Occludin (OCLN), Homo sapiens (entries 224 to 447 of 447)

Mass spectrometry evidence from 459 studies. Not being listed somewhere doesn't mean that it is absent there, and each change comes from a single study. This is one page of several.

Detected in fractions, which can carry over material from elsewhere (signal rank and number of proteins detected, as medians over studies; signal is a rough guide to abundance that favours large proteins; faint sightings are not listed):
* A549 cells, late endosomes (Homo sapiens with Influenza A virus) | #920 of 7200 (1 study)
* pancreatic cancer cell lines, cell surface | #680 of 3600 (1 study)
* pancreatic cancer cell lines, culture medium | #510 of 1800 (1 study)
* PNT2 cells, membranes | #670 of 3000 (1 study)
* NCI-H358 tumoroids, extracellular matrix extract | #630 of 2500 (1 study)
* HEK293 cells, exported nanoparticle-condensate complexes | #660 of 2500 (1 study)
* Huh7 cells, nucleus | #870 of 4200 (1 study)
* HCT116 cells, nucleus | #930 of 4700 (1 study)
* PANC-1 cells, extracellular vesicles | #690 of 2500 (1 study)
* amniotic fluid, extracellular vesicles | #920 of 4100 (2 studies, 580 to 1300)
* ARPE-19 cells, early endosomes | #740 of 2600 (1 study)
* cerebral cortex, microvessels | #1200 of 6100 (1 study)
* LAPC-4 cells, extracellular vesicles | #1200 of 5600 (1 study)
* LS1034 cells, culture medium | #1700 of 5700 (1 study)

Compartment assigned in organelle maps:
* plasma membrane | U2OS cells, Flp-In 293 cells, HCC827 cells, NCI-H322 cells, U251 cells, HEK293 cells

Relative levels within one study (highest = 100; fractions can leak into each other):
* endometrium cancer cell lines 100, prostate cancer cell lines 73, biliary tract cancer cell lines 71, pancreas cancer cell lines 50, down to autonomic ganglia cancer cell lines 5
* PC-3 cells 100, ABC-1 cells 51, RERF-LC-KJ cells 9
* HCC70 cells 100, HCC1937 cells 98, HCC1954 cells 95, BT-549 cells 79, down to HCC1569 cells 44
* induced pluripotent stem cells 100, embryoid bodies 41, foreskin fibroblasts 15
* HT-29 cells 100, induced pluripotent stem cells 90, RKO cells 31
* embryoid bodies 100, embryonic stem cells 99, foreskin fibroblasts 48
* embryonic stem cells 100, embryoid bodies 90, foreskin fibroblasts 37
* COG-LL-356h cells 100, CCRF-SB cells 72, PEER cells 42, PF-382 cells 40, down to COG-LL-394h cells 6
* SU.86.86 cells 100, COR-L24 cells 40, TT cells 38, KYSE-270 cells 28
* Caco-2 cells membranes 100, PNT2 cells membranes 40, SK-BR-3 cells membranes 23
* CAL-33 cells 100, HEK293T cells 30, Jurkat cells 6, SK-N-AS cells 4
* HCT116 cells 100, U2OS cells 98, HEK293T cells 92, RPE1 cells 12
* HLE cells 100, HLF cells 85, Hep3B cells 71, HuH-6 cells 63, down to SNU-182 cells 7
* A431 cells 100, MCF7 cells 74, LPS141 cells 72, NCI-H2030 cells 62, down to SK-MEL-147 cells 5
* PANC-1 cells 100, Panc 10.05 cells 99, HPAC cells 61, AsPC-1 cells 46, down to SW1990 cells 25
* GAMG cells 100, MCF7 cells 55, U2OS cells 33, LNCaP cells 27, down to Jurkat cells 1
* HLE cells 100, HLF cells 85, Hep3B cells 71, Huh-6 cells 63, down to SNU-182 cells 7
* fractions of neural stem cells: nucleus 100, whole 47, cytosol 44
* fractions of MDA-MB-231 cells: small extracellular vesicles 100, large extracellular vesicles 41, blebbisomes 37, motile vesicles 26

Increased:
* long-term zinc treatment vs untreated, in human 22Rv1 prostate cancer cells: 3.5x (n=3)
* DZNep vs vehicle, mock-infected, in primary normal human bronchial epithelial cells (NHBE) grown in culture: 1.5x (n=6)
* SARS-CoV infection vs mock, both vehicle-treated, in primary normal human bronchial epithelial cells (NHBE) grown in culture: 1.6x (n=6)
* SARS-CoV-2 infection vs mock, both vehicle-treated, in primary normal human bronchial epithelial cells (NHBE) grown in culture: 1.6x (n=6)
* BT-549 triple-negative breast cancer cells vs non-tumorigenic MCF-10A cells, in human BT-549 breast cancer cells vs human MCF-10A breast epithelial cells: 7.4x (n=9)
* differentiated cells vs stem cells, in differentiated epithelial cells of human colon organoids grown in vitro vs stem cells of human colon organoids grown in vitro: 2.4x (n=3)
* STM METTL3 inhibitor vs DMSO, in cultured human cells: 1.4x (n=4)
* 5 µM FRB44 vs untreated, in patient-derived GNS166 glioma stem cells cultured as adherent neural stem cell cultures: 2.5x (n=4)
* 5 µM FRB56 vs untreated, in patient-derived GNS166 glioma stem cells cultured as adherent neural stem cell cultures: 1.9x (n=4)
* chloroquine vs untreated, in human Hap1 cells: 1.5x (n=2)
* BRG1 knockout after 8 months vs early time point, in human HCT116 colorectal cancer cells: 1.5x (n=2)
* CB039 (24 h) vs DMSO, in human HCT-116 colon cancer cells: 1.5x (n=4)
* chronic heat stress 39 °C for 4 days vs 37 °C, Hsp90α knockout, in human HEK293T cells: 1.5x (n=3)
* TIMMDC1 knockout vs wild type, in human HEK293T cells: 1.5x (n=3)
* LYSET knockout vs wild type, in lysosomes purified from human HEK293T cells: 3.4x (n=3)
* day 12 of HC3X differentiation vs day 0 undifferentiated, in human induced pluripotent stem cells undergoing hepatogenic differentiation: 4.1x (n=4)
* Torin2 (24 h) vs DMSO, in human HMC3 microglial cells: 1.8x (n=3)
* PHD2 and GSTP1 double knockout vs control, in human HT29 colorectal cancer cells: 1.8x (n=3)
* 25 µM mitragynine (24 h) vs DMSO vehicle, in human HT-29 colorectal adenocarcinoma cells: 1.9x (n=5)
* 50 µM mitragynine (24 h) vs DMSO vehicle, in human HT-29 colorectal adenocarcinoma cells: 2.6x (n=5)
* 10 mM FAC with copper vs untreated, in human Huh7 hepatoma cells: 1.6x (n=4)
* serum starvation (0.01% FBS, 1 day) vs complete medium, in proliferative early-passage human IMR90 lung fibroblasts: 2.3x (n=3)
* induced hepatocytes vs iPSCs, both control, in induced hepatocytes differentiated from human iPSCs in culture vs human induced pluripotent stem cells: 2.7x (n=5)
* iPSC 201B7 vs parental dermal fibroblasts, in human induced pluripotent stem cells 201B7 vs human dermal fibroblasts HDF1388 in culture: quantified only in iPSC (n=3)
* day 4 of differentiation vs day 0 iPSCs, in human Ff-I01 iPSCs differentiated into hepatocyte-like cells in 2D culture: 2.3x (n=2)
* day 7 of differentiation vs day 0 iPSCs, in human Ff-I01 iPSCs differentiated into hepatocyte-like cells in 2D culture: 3.7x (n=3)
* day 9 of differentiation vs day 0 iPSCs, in human Ff-I01 iPSCs differentiated into hepatocyte-like cells in 2D culture: 4.2x (n=3)
* day 11 of differentiation vs day 0 iPSCs, in human Ff-I01 iPSCs differentiated into hepatocyte-like cells in 2D culture: 6x (n=3); this study has 3 more such comparisons
* apical-out suspension culture vs Matrigel culture, both in differentiation medium for 6 days, in human jejunal enteroids derived from adult stem cells: 2.6x (n=4)
* hepatocellular carcinoma tumor vs adjacent non-tumor tissue, in liver tissue from patients with hepatocellular carcinoma: 1.7x (n=124)
* apalutamide-resistant vs parental, in human LNCaP prostate cancer cells grown as 3D organoids in matrix: 2.8x (n=4)
* A-83-01 vs no inhibitor, both with TGFb, in human LX2 hepatic stellate cells: 1.8x (n=3)
* transformed M1B26 cells vs MCF10A cells, in FACS-sorted green-labelled human M1B26 cells (transformed MCF10A derivative) vs FACS-sorted red-labelled human MCF10A breast epithelial cells: 1.9x (n=5)
* palbociclib (7 days) vs DMSO, in serum-containing medium, in human MDA-MB-231 breast cancer cells: 1.3x (n=2)
* MDA-MB-231 triple-negative breast cancer cells vs non-tumorigenic MCF-10A cells, in human MDA-MB-231 breast cancer cells vs human MCF-10A breast epithelial cells: 4.2x (n=9)
* DNMT3L knockout vs wild type, in chromatin-enriched fraction of human H9 naive pluripotent stem cells: 1.8x (n=3)
* DOT1L inhibitor plus EZH2 inhibitor vs DMSO, in human OCI-Ly18 diffuse large B cell lymphoma cells: 8x (n=4)
* BCL2 inhibitor (72 h) vs DMSO, in human high-grade serous ovarian cancer cells: 6.4x (n=3)
* wheldone (1 µM, 24 h) vs DMSO, in human OVCAR3 ovarian cancer cells: 1.6x (n=3)
* RMC-7977 (168 h) vs DMSO, in human PANC-1 pancreatic cancer cells: 1.8x (n=3)
* day 59 duct-like organoids vs day 13 pancreatic progenitors, in pancreatic cells differentiated in vitro from human embryonic stem cell line HUES8: 1.9x (n=3)
* long-term zinc treatment vs untreated, in human PC-3 prostate cancer cells: quantified only in PC-3 zinc (n=3)
* compound T (48 h) vs DMSO, in human PC3 cells: 2.5x (n=3)
* β-boswellic acid (50 µM, 48 h) vs untreated, in human PC-3 prostate cancer cells: 2.1x (n=3)
* day 8 vs day 0 of neuronal induction, 2D culture, in human ReNcell neural stem cells differentiated into neurons: 2.7x (n=2)
* day 18 vs day 0 of neuronal induction, 2D culture, in human ReNcell neural stem cells differentiated into neurons: 4.2x (n=2)
* day 3 vs day 0 of neuronal induction, 3D culture, in human ReNcell neural stem cells differentiated into neurons: 2.3x (n=2)
* day 8 vs day 0 of neuronal induction, 3D culture, in human ReNcell neural stem cells differentiated into neurons: 2.1x (n=2)
* day 18 vs day 0 of neuronal induction, 3D culture, in human ReNcell neural stem cells differentiated into neurons: 2.1x (n=2)
* differentiated vs undifferentiated, wild type, in human SH-SY5Y neuroblastoma cells: 4.6x (n=3)
* chloroquine vs untreated, in small extracellular vesicles from human triple-negative breast cancer cells: 1.5x (n=3)
* 2% DMSO vs N2B27 medium without DMSO, in human naive pluripotent stem cells differentiated in 2D culture toward trophectoderm: 2.3x
* temozolomide for 3 days vs untreated, in human U251 glioblastoma cells under continuous temozolomide treatment: 2.1x (n=5)
* temozolomide for 6 days vs untreated, in human U251 glioblastoma cells under continuous temozolomide treatment: 2.5x (n=5)
* temozolomide for 10 days vs untreated, in human U251 glioblastoma cells under continuous temozolomide treatment: 2.3x (n=5)
* temozolomide for 13 days vs untreated, in human U251 glioblastoma cells under continuous temozolomide treatment: 1.9x (n=5)
* CPSF6 knockdown vs non-silencing control, both at 37 °C, in human U-2 OS osteosarcoma cells: 1.7x (n=4)
* etoposide-resistant WERI-ETOR vs parental WERI-RB1, in human WERI-RB1 retinoblastoma cells: 1.9x (n=5)
* aging vs control, in human WI-38 fibroblast cells: 1.7x

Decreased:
* 22Rv1 prostate cancer cells vs benign RWPE-1 cells, both in MEM, in human 22Rv1 prostate cancer cells vs human RWPE-1 benign prostate epithelial cells: 4.3x (n=3)
* TGS1 knockdown vs control shRNA, in human acute myeloid leukaemia cells: 1.7x (n=3)
* cortical organoids (IDMA medium) vs undifferentiated iPSCs, in 10-week cortical organoids differentiated from human induced pluripotent stem cells vs human induced pluripotent stem cells (UCLiOO017-A-1 line): quantified only in iPSC (n=3)
* cysteine vs untreated, in human cultured cells: 1.6x (n=3)
* embryoid bodies vs iPSCs, in embryoid bodies differentiated from human hi12 iPSCs vs human hi12 induced pluripotent stem cells: 2.5x (n=3)
* invasive carcinoma vs FOXJ1-negative epithelium, in laser-microdissected epithelial cells from human fallopian tube lesions and high-grade serous carcinoma: 2.6x (n=6)
* gefitinib-resistant HCC827/GR vs parental HCC827, in human HCC827 lung adenocarcinoma cells: 1.5x (n=3)
* CSC-enriched spheroids in serum-free 3D culture vs adherent parental cells in serum-containing medium, in human HCT116 colorectal cancer cells: 4.2x (n=3)
* cysteine-free vs cysteine-containing medium, LRRC58 siRNA, in human HEK293T cells: 1.7x (n=3)
* serum-free substitute vs fetal bovine serum at seeding, 1 week culture, in 3D spheroids of primary human hepatocytes: 2.2x (n=4)
* MERS-CoV infection (24 h) vs mock, in human Huh7 hepatoma cells: 1.4x (n=3)
* Ngn2-induced neurons (18 days) vs hiPSCs, in human hiPSC-derived Ngn2-induced neurons vs human hiPSCs: 60x (n=2)
* day 1 vs day 0 of neuronal differentiation, in H9 human embryonic stem cells differentiating into induced neurons by NGN2 induction: 2.7x (n=2)
* day 2 vs day 0 of neuronal differentiation, in H9 human embryonic stem cells differentiating into induced neurons by NGN2 induction: 7.7x (n=2)
* day 4 vs day 0 of neuronal differentiation, in H9 human embryonic stem cells differentiating into induced neurons by NGN2 induction: 14x (n=2)
* day 6 vs day 0 of neuronal differentiation, in H9 human embryonic stem cells differentiating into induced neurons by NGN2 induction: 22x (n=2); this study has 3 more such comparisons
* day 7 of neuronal induction vs undifferentiated iPSCs, in human iPSC-derived cells carrying doxycycline-inducible NGN2, cultured feeder-free: quantified only in iPSC (n=3)
* day 14 of neuronal induction vs undifferentiated iPSCs, in human iPSC-derived cells carrying doxycycline-inducible NGN2, cultured feeder-free: 46x (n=3)
* TNFα and IL-1β stimulation (14 days) vs unstimulated, in small extracellular vesicles from the supernatant of human iPSC-derived astrocytes: 2.7x (n=5)
* day 60 vs day 5 of maturation, cTnC D65A mutant, in human iPSC-derived cardiomyocytes: quantified only in D65A day 5 (n=3)
* passage 0 vs day 17 of differentiation, in human induced pluripotent stem cells differentiated into keratinocytes in culture: 2.9x (n=5)
* day 3 of neuronal differentiation vs undifferentiated iPSCs, in human KOLF2.1J iPSCs differentiated into neurons in culture: 15x (n=5)
* day 7 of neuronal differentiation vs undifferentiated iPSCs, in human KOLF2.1J iPSCs differentiated into neurons in culture: quantified only in day 0 (n=5)
* day 28 of neuronal differentiation vs undifferentiated iPSCs, in human KOLF2.1J iPSCs differentiated into neurons in culture: 21x (n=5)
* day 1 vs day 0 of doxycycline-induced NGN3 differentiation, in human NGN3-inducible iPSC-derived neurons (NGN3m line) differentiated in culture: 3.3x (n=3)
* day 3 vs day 0 of doxycycline-induced NGN3 differentiation, in human NGN3-inducible iPSC-derived neurons (NGN3m line) differentiated in culture: quantified only in Day 0 (n=3)
* day 5 vs day 0 of doxycycline-induced NGN3 differentiation, in human NGN3-inducible iPSC-derived neurons (NGN3m line) differentiated in culture: quantified only in Day 0 (n=3)
* LNCaP prostate cancer cells vs benign RWPE-1 cells, both in MEM, in human LNCaP prostate cancer cells vs human RWPE-1 benign prostate epithelial cells: 3.5x (n=3)
* lung tumor vs normal tumor-adjacent tissue, in lung tissue of non-small cell lung cancer patients: 3.5x (n=25)
* CL1-5 cell line vs CL1-0 cell line, in membrane proteins from human lung adenocarcinoma cell lines: 2.3x (n=3)
* squamous cell carcinoma vs adenocarcinoma, in early-stage non-small cell lung cancer tumours: 1.8x (n=32)
* large cell neuroendocrine carcinoma vs adenocarcinoma, in early-stage non-small cell lung cancer tumours: 1.6x (n=10)
* TGFb vs serum-free medium alone, in human LX2 hepatic stellate cells: 1.5x (n=3)
* long-term estrogen-deprived (LTED) cells in their own estrogen-free medium vs parental cells in normal medium, in human MCF7 breast cancer cells: 2x (n=3)
* long-term estrogen deprivation vs parental regular medium, in human MCF7 breast cancer cells: 1.9x (n=3)
* actinomycin D (18 h) vs untreated, in human MDA-MB-231 breast cancer cells: 1.8x (n=5)
* PC3 prostate cancer cells vs benign RWPE-1 cells, both in MEM, in human PC3 prostate cancer cells vs human RWPE-1 benign prostate epithelial cells: 4.5x (n=3)
* KSFM vs MEM culture medium in RWPE-1 cells, in human RWPE-1 benign prostate epithelial cells: 2.5x (n=3)
* 32 °C vs 37 °C in CPSF6 knockdown cells, in human U-2 OS osteosarcoma cells: 1.7x (n=4)

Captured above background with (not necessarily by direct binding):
* CAR-BirA BioID vs control construct, in streptavidin pull-downs from human 16HBE bronchial epithelial cells: quantified only in CAR-BirA (n=4)
* wild-type KRAS PhastID pull-down vs no-bait control, in PhastID proximity-labeling streptavidin pull-downs from human A549 cells: 19x (n=3)
* KRAS G12C PhastID pull-down vs no-bait control, in PhastID proximity-labeling streptavidin pull-downs from human A549 cells: 25x (n=3)
* KRAS G12D PhastID pull-down vs no-bait control, in PhastID proximity-labeling streptavidin pull-downs from human A549 cells: 27x (n=3)
* KRAS G12V PhastID pull-down vs no-bait control, in PhastID proximity-labeling streptavidin pull-downs from human A549 cells: 21x (n=3)
* CD9-TurboID vs cytosolic TurboID, 30 min biotin, in streptavidin pull-downs of biotinylated proteins from CD9-knockout human A549 lung epithelial cells: quantified only in CD9 uninfected 30 min (n=3)
* CD9-TurboID vs cytosolic TurboID, 240 min biotin, in streptavidin pull-downs of biotinylated proteins from CD9-knockout human A549 lung epithelial cells: quantified only in CD9 uninfected 240 min (n=3)
* APEX-KCNK3 pull-down vs YFP or empty-vector control, in streptavidin pull-downs of biotinylated proteins from human cells expressing APEX constructs: quantified only in APEX-KCNK3 (n=3)
* ADAR1 p150 EAA mutant bait vs GFP control bait, no interferon, in tagged-bait pull-downs from human Flp-In T-REx 293 cells: 3x (n=3)
* wild-type envelope pull-down vs control pull-down, in anti-FLAG pull-downs from human HaCaT keratinocytes expressing FLAG-tagged dengue virus envelope protein: 3.4x (n=3)
* E273T envelope pull-down vs control pull-down, in anti-FLAG pull-downs from human HaCaT keratinocytes expressing FLAG-tagged dengue virus envelope protein: 5.3x (n=3)
* Kir2.1 wild-type BioID vs transmembrane control BioID, in BirA*-FLAG bait BioID streptavidin pull-downs from human Flp-In T-REx 293 cells: 24x (n=3)
* Kir2.1 Δ314-315 mutant BioID vs transmembrane control BioID, in BirA*-FLAG bait BioID streptavidin pull-downs from human Flp-In T-REx 293 cells: 7.7x (n=3)
* TurboID-UPF3B wild type vs TurboID control, in proximity-labelled proteins in human Flp-In T-REx 293 UPF3B knockout cells: quantified only in UPF3B wild type (n=3)
* EPHB6-BirA*-FLAG pull-down vs YFP-BirA*-FLAG control, in streptavidin pull-downs from human Flp-In T-REx HEK293 cells expressing BirA* fusion proteins, treated with tetracycline and biotin: 13x (n=3)
* TurboID-CFTR WT pull-down vs non-transfected cells, in streptavidin pull-downs of biotinylated proteins from human HEK293 cells: quantified only in TurboID-CFTR WT (n=4)
* SLC6A8 wild-type pull-down vs GFP alone, in Strep-Tactin pull-downs from human HEK293 Jump-In cells expressing Strep-HA tagged bait: quantified only in SLC6A8 WT (n=2)
* LYN-miniTurbo pull-down vs GFP-miniTurbo, both DMSO, in streptavidin pull-downs of miniTurbo proximity labelling in human Flp-In T-REx 293 cells: 21x (n=3)
* EGFP-MAST1 truncation mast27 pull-down vs EGFP alone, in GFP-Trap pull-downs from human HEK293 cells overexpressing EGFP-tagged constructs: quantified only in MAST1 trunc 27 (n=3)
* EGFP-MAST1 truncation mast116 pull-down vs EGFP alone, in GFP-Trap pull-downs from human HEK293 cells overexpressing EGFP-tagged constructs: quantified only in MAST1 trunc 116 (n=3)
* EGFP-MAST1 truncation mast168 pull-down vs EGFP alone, in GFP-Trap pull-downs from human HEK293 cells overexpressing EGFP-tagged constructs: quantified only in MAST1 trunc 168 (n=3)
* TurboID-TMEM192 vs cytosolic TurboID-NES, both after starvation and replenishment, in streptavidin pull-downs of biotinylated proteins from human Flp-In T-REx 293 cells expressing TurboID fusions: 28x (n=3)
* miniTurbo-CSNK1G1 (30 min biotin) vs miniTurbo-V5 alone (60 min biotin), in streptavidin pull-downs from human HEK293T cells: quantified only in CK1γ1 bait (n=3)
* miniTurbo-CSNK1G2 (30 min biotin) vs miniTurbo-V5 alone (60 min biotin), in streptavidin pull-downs from human HEK293T cells: quantified only in CK1γ2 bait (n=3)
* miniTurbo-CSNK1G3 (30 min biotin) vs miniTurbo-V5 alone (60 min biotin), in streptavidin pull-downs from human HEK293T cells: quantified only in CK1γ3 bait (n=3)
* EPHA2-BirA*-FLAG BioID vs YFP-BirA*-FLAG control, in streptavidin pull-downs from human HEK293 T-REx cells expressing BirA*-FLAG fusions, induced with tetracycline and treated with biotin: 12x (n=3)
* BirA-alpha-catenin pull-down vs BirA empty vector, in streptavidin pull-downs from human HLF hepatocellular carcinoma cells expressing doxycycline-induced BirA-tagged proteins: 6.9x (n=3)
* endocytosed biotinylated capture vs control capture, hypoxia, in streptavidin pull-downs from patient-derived glioblastoma culture U3047MG: quantified only in Endocytosed hypoxia (n=3)
* basolateral biotinylated pull-down vs non-biotinylated background, in NeutrAvidin pull-downs from polarized human T84 cell monolayers on transwell inserts: 7x (n=4)

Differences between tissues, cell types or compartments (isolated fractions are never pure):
* isolated cerebral vessels vs bulk cortical tissue, in cortical brain tissue of healthy adult humans: 29x higher (n=4)
* nucleus vs cytoplasm in mock-infected cells, in Homo sapiens cultured cells: 4.6x higher (n=4)
* fibroblasts vs embryonic stem cells, in Homo sapiens: 3.8x lower (n=3)
* fibroblasts vs iPSCs, in Homo sapiens: 6x lower (n=3)
* foreskin fibroblasts vs H9 embryonic stem cells, in Homo sapiens: 2.1x lower (n=3)
* foreskin fibroblasts vs HS980 embryonic stem cells, in Homo sapiens: 2.7x lower (n=3)
* immortalized HCMEC/D3 cells vs primary HBMVEC, in Homo sapiens: 13x higher (n=3)
* HCT116 vs HCT15 cells, both with BSA vehicle, in Homo sapiens: 1.9x lower (n=6)
* hepatic stellate cells vs hepatocytes, in Homo sapiens: quantified only in Hepatocytes (n=3)
* HLE cells vs PH5CH hepatocytes, in Homo sapiens: 4x higher (n=3)
* hiPS cells vs HEK293 cells, both carrying inducible KRAB-dCas9, in Homo sapiens: 4.7x higher (n=3)
* 100,000 g pellet vs 10,000 g pellet, in extracellular vesicles from conditioned medium of human Jurkat cells: 5x higher (n=3)
* KURAMOCHI vs CAOV3 cells, in Homo sapiens: 8.1x lower (n=6)
* liver sinusoidal endothelial cells vs hepatocytes, in Homo sapiens: quantified only in Hepatocytes (n=3)
* MoVes vs small EVs, in extracellular vesicles from human MDA-MB-231 breast cancer cells: 3.7x lower (n=3)
* nucleus vs whole cell input, in human neural stem cells: 1.8x higher (n=4)
* nucleus vs cytosol, in human neural stem cells: 2.1x higher (n=4)
* islets vs exocrine tissue, non-pregnant, in Homo sapiens: 3.6x lower (n=6)
* RKO cells vs iPSCs, in Homo sapiens: 2.8x lower (n=3)
* RS4;11 B-ALL cells vs EBV B lymphoblastoid cells, in Homo sapiens cell surface: quantified only in EBV B cells (n=3)
* small extracellular vesicles vs cell lysate, in human SW620 colorectal cancer cells: quantified only in SW620 sEV (n=3)
* large extracellular vesicles vs cell lysate, in human SW620 colorectal cancer cells: quantified only in SW620 lEV (n=3)

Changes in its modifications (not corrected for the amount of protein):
* K276 ubiquitination (GlyGly-Lys) (Q16625): SARS-CoV-2 infection (24 h) vs mock, in human A549-ACE2 cells: quantified only in SARS-CoV-2 24 h (n=4)
* S25 phosphorylation (Q16625): GLP-1 (100 nM) vs buffer with 10 mM glucose, in human pancreatic islets from an organ donor: 8.7x higher (n=4)
* S3 phosphorylation (Q16625): 10% serum (10 min) vs untreated, in human DLD-1 cells: 2.7x higher (n=4)
* S310 phosphorylation (Q16625): 10% serum (10 min) vs untreated, in human HaCaT cells: 91x higher (n=4)
* S310 phosphorylation (Q16625): cisplatin for 24 h vs untreated, V5-CT45 cells, in human OVCAR5 ovarian cancer cells: quantified only in CT45 cisplatin 24h (n=4)
* S313 phosphorylation (Q16625): 10% serum (10 min) vs untreated, in human BT-474 cells: 10x lower (n=4)
* S313 phosphorylation (Q16625): 10% serum (10 min) vs untreated, in human HaCaT cells: 2.9x lower (n=4)
* S321 phosphorylation (Q16625): 10% serum (10 min) vs untreated, in human BT-474 cells: 3x higher (n=4)
* S321 phosphorylation (Q16625): 10% serum (10 min) vs untreated, in human HaCaT cells: 1.9x higher (n=4)
* S321 phosphorylation (Q16625): vvDD-IL2 vaccinia virus infection vs mock, in human PANC-1 pancreatic carcinoma cells: 1.4x higher (n=4)
* S340 phosphorylation (Q16625): vvDD-IL2 vaccinia virus infection vs mock, in human PANC-1 pancreatic carcinoma cells: 1.3x lower (n=4)
* S358 phosphorylation (Q16625): 10% serum (10 min) vs untreated, in human BT-474 cells: 1.7x higher (n=4)
* S358 phosphorylation (Q16625): 10% serum (10 min) vs untreated, in human HaCaT cells: 4.3x higher (n=4)
* S358 phosphorylation (Q16625): Salmonella infection (30 min) vs uninfected, in human HCT116 cells: 4.1x higher (n=3)
* S358 phosphorylation (Q16625): Salmonella infection (2 h) vs uninfected, in human HCT116 cells: 2.5x higher (n=3)
* S358 phosphorylation (Q16625): Salmonella infection for 2 h vs 30 min, in human HCT116 cells: 1.6x lower (n=3)
* S358 phosphorylation (Q16625): copanlisib plus subasumstat (24 h) vs vehicle control (24 h), in human pancreatic ductal adenocarcinoma cells: 1.7x lower (n=3)
* S369 phosphorylation (Q16625): 10% serum (10 min) vs untreated, in human DLD-1 cells: 1.9x higher (n=4)
* S369 phosphorylation (Q16625): 10% serum (10 min) vs untreated, in human HaCaT cells: 1.6x higher (n=4)
* S369 phosphorylation (Q16625): glucagon vs vehicle, in human hepatocellular carcinoma cells, phosphopeptide-enriched: 2.7x higher (n=4)
* S369 phosphorylation (Q16625): 10% serum (10 min) vs untreated, in human HepG2 cells: 1.6x higher (n=4)
* S369 phosphorylation (Q16625): 10% serum (10 min) vs untreated, in human ML-1 cells: 2.4x higher (n=4)
* S369 phosphorylation (Q16625): cisplatin for 24 h vs untreated, V5 control cells, in human OVCAR5 ovarian cancer cells: 1.6x lower (n=4)
* S369 phosphorylation (Q16625): cisplatin for 24 h vs untreated, V5-CT45 cells, in human OVCAR5 ovarian cancer cells: 3.5x lower (n=4)
* S378 phosphorylation (Q16625): vvDD-IL2 vaccinia virus infection vs mock, in human PANC-1 pancreatic carcinoma cells: 1.4x higher (n=4)
* S40 and/or S45 phosphorylation (Q16625): cisplatin for 24 h vs untreated, V5 control cells, in human OVCAR5 ovarian cancer cells: quantified only in V5 untreated (n=4)
* S408 phosphorylation (Q16625): LB-100 (4 µM, 12 h) vs untreated, in human SW-480 colorectal adenocarcinoma cells: 1.9x lower (n=4)
* S490 phosphorylation (Q16625): vvDD-IL2 vaccinia virus infection vs mock, in human PANC-1 pancreatic carcinoma cells: 1.4x higher (n=4)
* S8 phosphorylation (Q16625): 10% serum (10 min) vs untreated, in human BT-474 cells: 6.1x higher (n=4)
* S8 phosphorylation (Q16625): 10% serum (10 min) vs untreated, in human DLD-1 cells: 5.9x higher (n=4)
* S8 phosphorylation (Q16625): 10% serum (10 min) vs untreated, in human HaCaT cells: 2.3x higher (n=4)
* S8 phosphorylation (Q16625): cisplatin for 24 h vs untreated, V5 control cells, in human OVCAR5 ovarian cancer cells: 2.3x higher (n=4)
* T305 phosphorylation (Q16625): vvDD-IL2 vaccinia virus infection vs mock, in human PANC-1 pancreatic carcinoma cells: 1.4x higher (n=4)
* T345 phosphorylation (Q16625): vvDD-IL2 vaccinia virus infection vs mock, in human PANC-1 pancreatic carcinoma cells: 1.4x lower (n=4)
* T376 phosphorylation (Q16625): MRTX1257 (24 h) vs DMSO, in human NCI-H358 lung cancer cells: 1.4x lower (n=4)
* T376 phosphorylation (Q16625): 10% serum (10 min) vs untreated, in human HaCaT cells: 2x lower (n=4)
* T376 phosphorylation (Q16625): 4 days vs 0 min of differentiation, in human pluripotent stem cells differentiating into cerebral organoids: 2.2x lower (n=4)
* T376 phosphorylation (Q16625): 8 days vs 0 min of differentiation, in human pluripotent stem cells differentiating into cerebral organoids: 2.1x lower (n=4)
* T404 phosphorylation (Q16625): LB-100 (4 µM, 12 h) vs untreated, in human SW-480 colorectal adenocarcinoma cells: 1.6x lower (n=4)
* Y315 phosphorylation (Q16625): 10% serum (10 min) vs untreated, in human MIA PaCa-2 cells: 67x higher (n=4)
* Y47 phosphotyrosine (Q16625): ETC-159 (56 h) vs vehicle, in orthotopic xenograft tumours of human HPAF-II pancreatic cancer cells in NSG mice: 2.5x higher (n=5)